HOL1, Thiocyanate methyltransferase 1, Arabidopsis thaliana

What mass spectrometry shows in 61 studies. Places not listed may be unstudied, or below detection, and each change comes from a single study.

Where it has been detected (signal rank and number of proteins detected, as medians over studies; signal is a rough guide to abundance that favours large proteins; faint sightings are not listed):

* whole plant	no. 410 of 4600 (5 studies, 230 to 880)
* root	no. 500 of 4800 (7 studies, 56 to 2000)
* seedling	no. 470 of 4000 (19 studies, middle half 330 to 540)
* leaf epidermis	no. 540 of 3700 (1 study)
* leaf	no. 460 of 2500 (15 studies, middle half 390 to 680)
* seedling (Arabidopsis thaliana with Actinacidiphila bryophytorum)	no. 470 of 2400 (1 study)
* seedling (Arabidopsis thaliana with Actinacidiphila cocklensis)	no. 500 of 2400 (1 study)
* rosette	no. 680 of 3100 (4 studies, 380 to 860)
* shoot	no. 890 of 4100 (6 studies, 130 to 2600)
* leaf epidermis (Arabidopsis thaliana with Fusarium graminearum)	no. 920 of 3600 (1 study)
* cultured cells	no. 2200 of 5100 (2 studies, 1800 to 2700)

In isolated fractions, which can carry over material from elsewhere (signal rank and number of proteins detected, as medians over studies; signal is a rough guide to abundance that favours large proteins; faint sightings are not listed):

* cotyledon, soluble fraction	no. 380 of 1800 (1 study)
* leaf, apoplastic fluid	no. 380 of 1300 (1 study)
* hypocotyl, cytosol	no. 580 of 2900 (1 study)
* leaf, membranes	no. 770 of 2600 (1 study)
* chloroplasts	no. 1000 of 3700 (1 study)

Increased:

* rosette leaves of hydroponically grown Arabidopsis thaliana Col-0 plants | simultaneous copper and iron deficiency vs control | 1.5-fold (n=4)
* seeds of Arabidopsis thaliana Col-0 | 48 h vs 26 h after imbibition | 11-fold (n=3)
* seeds of Arabidopsis thaliana Col-0 | 72 h vs 48 h after imbibition | 1.6-fold (n=3)
* seeds of Arabidopsis thaliana accession Col-0 | imbibed (48 h) vs after-ripened seeds, monosomal fraction | 6.8-fold (n=3)
* whole seedlings of Arabidopsis thaliana Col-0 grown 3 days in the dark | 12 h white light vs 0 h (etiolated) | 2.7-fold (n=3)
* whole seedlings of Arabidopsis thaliana Col-0 grown 3 days in the dark | 24 h white light vs 0 h (etiolated) | 3.4-fold (n=3)
* whole seedlings of Arabidopsis thaliana Col-0 grown 3 days in the dark | 48 h white light vs 0 h (etiolated) | 4.4-fold (n=3)
* whole seedlings of Arabidopsis thaliana Col-0 grown 3 days in the dark | 72 h white light vs 0 h (etiolated) | 4.3-fold (n=3)
* whole seedlings of Arabidopsis thaliana Col-0 grown 3 days in the dark | 96 h white light vs 0 h (etiolated) | 3.9-fold (n=3)
* whole Arabidopsis thaliana plants | var1-1 mutant vs wild type, under cold stress at 12 °C | 1.7-fold (n=3)

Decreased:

* leaves of Arabidopsis thaliana | amiNAA10 knockdown vs wild type | 1.6-fold (n=3)
* seedlings of Arabidopsis thaliana bes1-D mutant | 150 mM NaCl for 2 days vs untreated, in bes1-D | 2.4-fold (n=3)
* Arabidopsis thaliana Col-0 plants | nitrogen starvation vs control with nitrogen | 1.6-fold (n=4)
* Arabidopsis thaliana plants | nitrogen starvation vs control with nitrogen, in atg5 knockout | 2-fold (n=4)
* Arabidopsis thaliana plants | nitrogen starvation vs control with nitrogen, in atg7 knockout | 2.1-fold (n=4)
* Arabidopsis thaliana plants | nitrogen starvation vs control with nitrogen, in atg8 nine-gene mutant | 1.8-fold (n=4)

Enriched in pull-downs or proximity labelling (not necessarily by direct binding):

* streptavidin pull-downs from biotin-treated 7-day-old Arabidopsis thaliana seedlings | GBPL3-TurboID-3HA pull-down vs wild-type control pull-down | quantified only in GBPL3 bait (n=2)
* anti-GFP pull-downs from Arabidopsis thaliana seedlings | GFP-FREE1 pull-down vs GFP alone | quantified only in GFP-FREE1 (n=3)